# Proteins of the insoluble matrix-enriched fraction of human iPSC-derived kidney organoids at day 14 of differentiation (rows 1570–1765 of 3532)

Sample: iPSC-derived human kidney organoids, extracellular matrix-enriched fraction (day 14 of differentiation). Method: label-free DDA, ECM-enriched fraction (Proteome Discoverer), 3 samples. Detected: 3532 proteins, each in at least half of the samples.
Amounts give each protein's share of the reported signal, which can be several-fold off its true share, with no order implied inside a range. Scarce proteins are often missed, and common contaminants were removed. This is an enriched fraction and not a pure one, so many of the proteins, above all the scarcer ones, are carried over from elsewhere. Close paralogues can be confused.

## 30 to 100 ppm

| gene name | accession | name | known location |
| --- | --- | --- | --- |
| ANXA11 | P50995 | Annexin A11 | cytoplasm and melanosome |
| AP1G1 | B3KXW5 | cDNA FLJ46199 fis, clone TESTI4007965, highly similar to AP-1 complex subunit gamma-1 |  |
| AP1M1 | B3KNH5 | cDNA FLJ14622 fis, clone NT2RP2000147, highly similar to Adaptor-related protein complex 1 mu-1 subunit |  |
| ARAF | B4DV85 | cDNA FLJ53211, highly similar to A-Raf proto-oncogene serine/threonine-protein kinase |  |
| ARHGEF2 | V9GYM8 | Rho guanine nucleotide exchange factor 2 |  |
| ARPC3 | O15145 | Actin-related protein 2/3 complex subunit 3 | cytoplasm and cytoskeleton |
| BANF1 | O75531 | Barrier-to-autointegration factor | nucleus and chromosome |
| BHMT | B2RCQ6 | cDNA, FLJ96222, highly similar to Homo sapiens betaine-homocysteine methyltransferase (BHMT), mRNA |  |
| BTF3L4 | Q96K17 | Transcription factor BTF3 homolog 4 |  |
| BUD31 | P41223 | Protein BUD31 homolog | nucleus |
| C14orf2 | A0A0A0MTQ5 | Chromosome 14 open reading frame 2 |  |
| CAPNS1 | P04632 | Calpain small subunit 1 | cytoplasm and cell membrane |
| CCDC86 | Q9H6F5 | Coiled-coil domain-containing protein 86 | nucleus and chromosome |
| CD81 | E9PRJ8 | tetraspanin |  |
| CEBPZ | Q03701 | CCAAT/enhancer-binding protein zeta | nucleus |
| CGNL1 | Q0VF96 | Cingulin-like protein 1 | cell junction and tight junction |
| CHERP | Q8IWX8 | Calcium homeostasis endoplasmic reticulum protein | cytoplasm and perinuclear region |
| CHST14 | Q8NCH0 | Carbohydrate sulfotransferase 14 | Golgi |
| CIZ1 | F5H2X7 | Cip1-interacting zinc finger protein |  |
| CKAP5 | Q14008 | Cytoskeleton-associated protein 5 | cytoplasm and cytoskeleton |
| CRTAP | B3KX16 | cDNA FLJ44469 fis, clone UTERU2026090, highly similar to Cartilage-associated protein |  |
| CSK | B5BU52 | Tyrosine-protein kinase |  |
| CSRP1 | P21291 | Cysteine and glycine-rich protein 1 | nucleus |
| CTDSPL2 | Q05D32 | CTD small phosphatase-like protein 2 |  |
| CTSZ | Q5U000 | Cathepsin Z |  |
| CUL1 | A0A0C4DGX4 | Cullin-1 |  |
| DDX54 | Q8TDD1 | ATP-dependent RNA helicase DDX54 | nucleus and nucleolus |
| DIPK2A | Q8NDZ4 | Divergent protein kinase domain 2A | cytoplasmic vesicle and copi-coated vesicle |
| DNAJC3 | Q13217 | DnaJ homolog subfamily C member 3 | endoplasmic reticulum |
| DNAJC7 | Q99615 | DnaJ homolog subfamily C member 7 | cytoplasm and nucleus |
| EIF2B4 | Q71US4 | EIF-2B-delta-like protein |  |
| EIF3K | Q9UBQ5 | Eukaryotic translation initiation factor 3 subunit K | nucleus and cytoplasm |
| EIF5B | O60841 | Eukaryotic translation initiation factor 5B | cytoplasm |
| EPM2AIP1 | Q7L775 | EPM2A-interacting protein 1 | endoplasmic reticulum |
| ERO1A | Q96HE7 | ERO1-like protein alpha | endoplasmic reticulum and Golgi |
| F6Y5H0 | F6Y5H0 | RNA-binding motif, single-stranded-interacting protein 1 |  |
| FAM162A | F8W7Q4 | Protein FAM162A |  |
| FXR2 | P51116 | RNA-binding protein FXR2 | cytoplasm and cytoplasmic ribonucleoprotein granule |
| GNL1 | A0A1U9X7R2 |  |  |
| GSS | B7Z1C5 | glutathione synthetase |  |
| GTF3C2 | Q8WUA4 | General transcription factor 3C polypeptide 2 | nucleus |
| HELLS | Q9NRZ9 | Lymphoid-specific helicase | nucleus |
| HOXA10 | P31260 | Homeobox protein Hox-A10 | nucleus |
| HSD17B11 | Q8NBQ5 | Estradiol 17-beta-dehydrogenase 11 | endoplasmic reticulum and lipid droplet |
| IPO7 | O95373 | Importin-7 | cytoplasm and nucleus |
| KIRREL1 | Q96J84 | Kin of IRRE-like protein 1 | cell membrane |
| KLC1 | G3V3H3 | Kinesin light chain 1 |  |
| LAMA4 | Q16363 | Laminin subunit alpha-4 | secreted and extracellular space |
| LEMD2 | Q8NC56 | LEM domain-containing protein 2 | nucleus and cytoplasm |
| LUC7L3 | O95232 | Luc7-like protein 3 | nucleus |
| LYPLA1 | O75608 | Acyl-protein thioesterase 1 | cytoplasm and cell membrane |
| MACROD1 | Q9BQ69 | ADP-ribose glycohydrolase MACROD1 | nucleus |
| MAK16 | Q9BXY0 | Protein MAK16 homolog | nucleus and nucleolus |
| MAP1S | A8K940 | cDNA FLJ77630, highly similar to Homo sapiens BPY2 interacting protein 1, mRNA |  |
| MAPK3 | P27361 | Mitogen-activated protein kinase 3 | cytoplasm and nucleus |
| MCCC1 | Q96RQ3 | Methylcrotonoyl-CoA carboxylase subunit alpha, mitochondrial | mitochondrion |
| MCTS1 | Q9ULC4 | Malignant T-cell-amplified sequence 1 | cytoplasm |
| ME2 | A0A1W2PQF8 | malic enzyme |  |
| MRPL13 | Q9BYD1 | Large ribosomal subunit protein uL13m | mitochondrion |
| MRPL23 | B2R9J4 | cDNA, FLJ94423, highly similar to Homo sapiens mitochondrial ribosomal protein L23 (MRPL23), nuclear gene encoding mitochondrial protein, mRNA |  |
| MRPL39 | Q9NYK5 | Large ribosomal subunit protein mL39 | mitochondrion |
| MRPL43 | H0Y6Y8 | 39S ribosomal protein L43, mitochondrial |  |
| MRPS16 | Q9Y3D3 | Small ribosomal subunit protein bS16m | mitochondrion |
| MRPS23 | J3QLR8 | 28S ribosomal protein S23, mitochondrial |  |
| MRPS31 | Q92665 | Small ribosomal subunit protein mS31 | mitochondrion |
| MTAP | Q13126 | S-methyl-5'-thioadenosine phosphorylase | cytoplasm and nucleus |
| MTCH1 | A4FVA6 | MTCH1 protein |  |
| MTHFD2 | B2R7W0 |  |  |
| MYG1 | Q9HB07 | MYG1 exonuclease | nucleus and nucleoplasm |
| NAGA | P17050 | Alpha-N-acetylgalactosaminidase | lysosome |
| NCBP3 | Q53F19 | Nuclear cap-binding protein subunit 3 | nucleus and cytoplasm |
| NCKAP1 | Q9Y2A7 | Nck-associated protein 1 | cell membrane and cell projection |
| NDUFA11 | Q86Y39 | NADH dehydrogenase [ubiquinone] 1 alpha subcomplex subunit 11 | mitochondrion |
| NDUFB3 | O43676 | NADH dehydrogenase [ubiquinone] 1 beta subcomplex subunit 3 | mitochondrion |
| NME4 | Q4TT34 | Nucleoside diphosphate kinase |  |
| NOC3L | Q8WTT2 | Nucleolar complex protein 3 homolog | nucleus and nucleolus |
| NPHS2 | Q9NP85 | Podocin | cell membrane and endoplasmic reticulum |
| NPLOC4 | Q8TAT6 | Nuclear protein localization protein 4 homolog | cytoplasm and cytosol |
| NR2F2 | P24468 | COUP transcription factor 2 | nucleus |
| NT5DC2 | Q9H857 | 5'-nucleotidase domain-containing protein 2 | cytoplasm |
| NUP153 | A0A024QZW7 | nucleoporin 153kDa, isoform CRA_a |  |
| NUP214 | P35658 | Nuclear pore complex protein Nup214 | nucleus and nuclear pore complex |
| OSTC | A0A087WUD3 | oligosaccharyltransferase complex subunit OSTC |  |
| PDAP1 | Q13442 | 28 kDa heat- and acid-stable phosphoprotein |  |
| PDLIM2 | Q96JY6 | PDZ and LIM domain protein 2 | cytoplasm and nucleus |
| PDS5A | Q29RF7 | Sister chromatid cohesion protein PDS5 homolog A | nucleus |
| PDXK | O00764 | Pyridoxal kinase | cytoplasm and cytosol |
| PEPD | P12955 | Xaa-Pro dipeptidase |  |
| PFKP | Q01813 | ATP-dependent 6-phosphofructokinase, platelet type | cytoplasm |
| PNKP | Q96T60 | Bifunctional polynucleotide phosphatase/kinase | nucleus and chromosome |
| PPP2R2A | P63151 | Serine/threonine-protein phosphatase 2A 55 kDa regulatory subunit B alpha isoform |  |
| PUM3 | Q15397 | Pumilio homolog 3 | nucleus and nucleolus |
| PYM1 | Q9BRP8 | Partner of Y14 and mago | cytoplasm and nucleus |
| RAB8A | P61006 | Ras-related protein Rab-8A | cell membrane and Golgi |
| RAVER1 | A0A087WZ13 | Ribonucleoprotein PTB-binding 1 |  |
| RBM28 | Q9NW13 | RNA-binding protein 28 | nucleus and nucleolus |
| RPL7L1 | Q6DKI1 | Ribosomal protein uL30-like |  |
| RRS1 | Q15050 | Ribosome biogenesis regulatory protein homolog | nucleus and nucleolus |
| RTN3 | O95197 | Reticulon-3 | endoplasmic reticulum and Golgi |
| SAFB2 | Q14151 | Scaffold attachment factor B2 | cytoplasm and nucleus |
| SBDS | Q9Y3A5 | Ribosome maturation protein SBDS | cytoplasm and nucleus |
| SDF2 | Q99470 | Stromal cell-derived factor 2 | secreted |
| SLC25A22 | Q9H936 | Mitochondrial glutamate carrier 1 | mitochondrion |
| SNX5 | B7Z476 | cDNA FLJ55170, highly similar to Sorting nexin-5 |  |
| SPIN1 | Q9Y657 | Spindlin-1 | nucleus and nucleolus |
| SRM | P19623 | Spermidine synthase |  |
| SRPRB | Q9Y5M8 | Signal recognition particle receptor subunit beta | endoplasmic reticulum |
| STAU2 | Q9NUL3 | Double-stranded RNA-binding protein Staufen homolog 2 | cytoplasm and nucleus |
| SULF1 | Q7Z2W2 | Uncharacterized protein DKFZp686F13142 |  |
| TBCA | O75347 | Tubulin-specific chaperone A | cytoplasm and cytoskeleton |
| TLN2 | Q9Y4G6 | Talin-2 | cytoplasm and cell junction |
| TOMM34 | Q15785 | Mitochondrial import receptor subunit TOM34 | cytoplasm and mitochondrion |
| TOR1AIP1 | Q5JTV8 | Torsin-1A-interacting protein 1 | nucleus |
| TRMT10C | Q7L0Y3 | tRNA methyltransferase 10 homolog C | mitochondrion |
| TSPAN6 | B4DRB0 | tetraspanin |  |
| UNC45A | A0A1W2PNX8 | Protein unc-45 homolog A |  |
| USP10 | Q14694 | Ubiquitin carboxyl-terminal hydrolase 10 | cytoplasm and nucleus |
| USP39 | Q53GS9 | Ubiquitin carboxyl-terminal hydrolase 39 | nucleus |
| UTRN | P46939 | Utrophin | postsynaptic cell membrane and cytoplasm |
| VAMP3 | Q15836 | Vesicle-associated membrane protein 3 | early endosome membrane and recycling endosome membrane |
| VAPB | O95292 | Vesicle-associated membrane protein-associated protein B/C | endoplasmic reticulum |
| VEZF1 | J3QSH4 | Vascular endothelial zinc finger 1 |  |
| VPS26A | O75436 | Vacuolar protein sorting-associated protein 26A | cytoplasm and endosome membrane |
| WDR12 | Q9GZL7 | Ribosome biogenesis protein WDR12 | nucleus and nucleolus |
| WDR75 | Q8IWA0 | WD repeat-containing protein 75 | nucleus and nucleolus |
| YY1 | P25490 | Transcriptional repressor protein YY1 | nucleus |
| ZC3HAV1L | Q96H79 | Zinc finger CCCH-type antiviral protein 1-like |  |
| ZMYM2 | Q9UBW7 | Zinc finger MYM-type protein 2 | nucleus |
| ZNF532 | B3KXW2 | cDNA FLJ46178 fis, clone TESTI4003944, highly similar to Homo sapiens zinc finger protein 532 (ZNF532), mRNA |  |

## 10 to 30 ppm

| gene | protein id | protein | known location |
| --- | --- | --- | --- |
| A0A087WTF6 | A0A087WTF6 | Neural cell adhesion molecule 1 |  |
| ACADSB | P45954 | Short/branched chain specific acyl-CoA dehydrogenase, mitochondrial | mitochondrion |
| APOA1BP | B4DP80 | NAD(P)H-hydrate epimerase |  |
| ARF6 | P62330 | ADP-ribosylation factor 6 | cytoplasm and cytosol |
| ATAD1 | Q8NBU5 | Outer mitochondrial transmembrane helix translocase | mitochondrion and peroxisome |
| ATP13A1 | Q9HD20 | Endoplasmic reticulum transmembrane helix translocase | endoplasmic reticulum |
| ATP5IF1 | Q9UII2 | ATPase inhibitor, mitochondrial | mitochondrion |
| BOLA2 | Q9H3K6 | BolA-like protein 2 | cytoplasm and nucleus |
| CDK5RAP3 | Q96JB5 | CDK5 regulatory subunit-associated protein 3 | endoplasmic reticulum and cytoplasm |
| CHMP5 | Q9NZZ3 | Charged multivesicular body protein 5 | cytoplasm and cytosol |
| CIAPIN1 | Q6FI81 | Anamorsin | cytoplasm and nucleus |
| CMTR1 | Q8N1G2 | Cap-specific mRNA (nucleoside-2'-O-)-methyltransferase 1 | nucleus |
| CPD | O75976 | Carboxypeptidase D | cell membrane |
| CRK | P46108 | Adapter molecule crk | cytoplasm and cell membrane |
| CROCC | Q5TZA2 | Rootletin | cytoplasm and cytoskeleton |
| DAP3 | P51398 | Small ribosomal subunit protein mS29 | mitochondrion |
| DCAF8 | V9GY54 | DDB1- and CUL4-associated factor 8 |  |
| DPF2 | J3KMZ8 | Zinc finger protein ubi-d4 |  |
| DYNLT1 | P63172 | Dynein light chain Tctex-type 1 | Golgi and cytoplasm |
| EIF4E | Q32Q75 | Eukaryotic translation initiation factor 4E |  |
| FAHD1 | Q6P587 | Oxaloacetate tautomerase FAHD1, mitochondrial | mitochondrion and cytoplasm |
| FDPS | P14324 | Farnesyl pyrophosphate synthase | cytoplasm |
| FLII | Q13045 | Protein flightless-1 homolog | nucleus and cytoplasm |
| FNDC3B | Q53EP0 | Fibronectin type III domain-containing protein 3B | membrane |
| GMDS | O60547 | GDP-mannose 4,6 dehydratase |  |
| HAGH | Q16775 | Hydroxyacylglutathione hydrolase, mitochondrial | mitochondrion and cytoplasm |
| HMCN1 | Q96RW7 | Hemicentin-1 | secreted and extracellular space |
| IGFBP7 | Q16270 | Insulin-like growth factor-binding protein 7 | secreted |
| KIF22 | Q14807 | Kinesin-like protein KIF22 | nucleus and cytoplasm |
| LIMA1 | Q9UHB6 | LIM domain and actin-binding protein 1 | cytoplasm and cell junction |
| MACF1 | H3BPE1 | Microtubule-actin cross-linking factor 1, isoforms 1/2/3/5 |  |
| MYH14 | Q7Z406 | Myosin-14 |  |
| NCBP2 | P52298 | Nuclear cap-binding protein subunit 2 | nucleus and cytoplasm |
| NIT1 | B2R8D1 | cDNA, FLJ93841, highly similar to Homo sapiens nitrilase 1 (NIT1), mRNA |  |
| NOP16 | Q9Y3C1 | Nucleolar protein 16 | nucleus and nucleolus |
| NXN | Q6DKJ4 | Nucleoredoxin | cytoplasm and cytosol |
| OSBP | P22059 | Oxysterol-binding protein 1 | cytoplasm and cytosol |
| PIGS | Q96S52 | GPI-anchor transamidase component PIGS | endoplasmic reticulum |
| PITPNA | Q00169 | Phosphatidylinositol transfer protein alpha isoform | cytoplasm and nucleus |
| PITPNB | P48739 | Phosphatidylinositol transfer protein beta isoform | Golgi and endoplasmic reticulum |
| PLIN2 | B4DJK9 | Perilipin |  |
| PMVK | Q15126 | Phosphomevalonate kinase | cytoplasm and cytosol |
| PPA1 | Q15181 | Inorganic pyrophosphatase | cytoplasm |
| PPP1R7 | Q15435 | Protein phosphatase 1 regulatory subunit 7 | nucleus |
| PSME1 | Q6FHU3 | PSME1 protein |  |
| RFC1 | P35251 | Replication factor C subunit 1 | nucleus |
| RHOG | P84095 | Rho-related GTP-binding protein RhoG | cell membrane |
| ROMO1 | P60602 | Reactive oxygen species modulator 1 | mitochondrion |
| RPP30 | Q5VU11 | ribonuclease P protein subunit p30 |  |
| SCPEP1 | Q9HB40 | Retinoid-inducible serine carboxypeptidase | secreted |
| SEC23B | Q15437 | Protein transport protein Sec23B | cytoplasmic vesicle and copii-coated vesicle membrane |
| SERPINB6 | P35237 | Serpin B6 | cytoplasm |
| SH3BGRL3 | Q86Z22 | epididymis secretory protein Li 297 |  |
| SLC25A4 | P12235 | ADP/ATP translocase 1 | mitochondrion and membrane |
| SORD | V9HW89 | Epididymis secretory sperm binding protein Li 95n |  |
| SRP54 | B4DDS7 | signal recognition particle 54 kDa protein |  |
| SRSF4 | A0A0D9SEM4 | Serine/arginine-rich-splicing factor 4 |  |
| THOC1 | Q96FV9 | THO complex subunit 1 | nucleus and nucleoplasm |
| TIMM50 | Q3ZCQ8 | Mitochondrial import inner membrane translocase subunit TIM50 | mitochondrion and nucleus |
| TP53I11 | E9PIN5 | Tumor protein p53-inducible protein 11 |  |
| TTLL12 | Q14166 | Tubulin--tyrosine ligase-like protein 12 | cytoplasm and midbody |
| TUBB4A | P04350 | Tubulin beta-4A chain | cytoplasm and cytoskeleton |
| TXLNA | P40222 | Alpha-taxilin |  |
| TXNDC17 | Q9BRA2 | Thioredoxin domain-containing protein 17 | cytoplasm |
| UQCR10 | Q9UDW1 | Cytochrome b-c1 complex subunit 9 | mitochondrion |
| XPO5 | A8K5Y7 | cDNA FLJ78655, highly similar to Homo sapiens exportin 5 (XPO5), mRNA |  |
| ZNF185 | O15231 | Zinc finger protein 185 | cytoplasm and cytoskeleton |